ubc-26 (UBiquitin Conjugating enzyme) in Caenorhabditis elegans [Q86S73]

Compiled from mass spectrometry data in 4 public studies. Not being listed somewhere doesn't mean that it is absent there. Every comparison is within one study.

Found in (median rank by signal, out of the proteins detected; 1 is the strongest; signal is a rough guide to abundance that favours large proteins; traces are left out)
whole body	#3300 of 5100 (2 studies, 3200 to 3400)

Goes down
whole L1 larvae of Caenorhabditis elegans (wild type N2); UV-B (60 mJ/cm2, 6 h) vs mock treatment: 2.8-fold (n=5)
whole L1 larvae of Caenorhabditis elegans lin-52(n771) mutants; UV-B (60 mJ/cm2, 6 h) vs mock treatment: 3.8-fold (n=5)
insoluble protein aggregates from Caenorhabditis elegans; day 6 vs day 0, wild type: 2.5-fold (n=3)